CSP37, Csp37p in Candida albicans [Q5A9D4]

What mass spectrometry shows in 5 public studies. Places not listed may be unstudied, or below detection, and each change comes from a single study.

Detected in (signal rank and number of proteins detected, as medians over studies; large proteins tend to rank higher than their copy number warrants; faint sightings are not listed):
• cultured cells: #260 of 3600 (3 studies, 210 to 1000)
• bone marrow-derived macrophages (Mus musculus with Candida albicans): #2000 of 9300 (1 study)

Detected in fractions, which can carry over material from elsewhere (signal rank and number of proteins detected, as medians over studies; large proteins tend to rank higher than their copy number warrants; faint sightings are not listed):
• cultured cells, mitochondria: #38 of 2000 (1 study)

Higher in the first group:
• Candida albicans cells; gid5 deletion vs wild type: 3-fold (n=3)
• Candida albicans cells; gid4 deletion vs wild type, 15 min copper stress: 2-fold (n=3)
• Candida albicans cells; gid4 deletion vs wild type, 60 min copper stress: 1.7-fold (n=2)

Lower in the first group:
• Candida albicans SC5314 cells; YNB-NAG vs YNB minimal medium: 2.1-fold (n=4)
• Candida albicans SC5314 cells; Spider medium vs YNB minimal medium: 3.6-fold (n=4)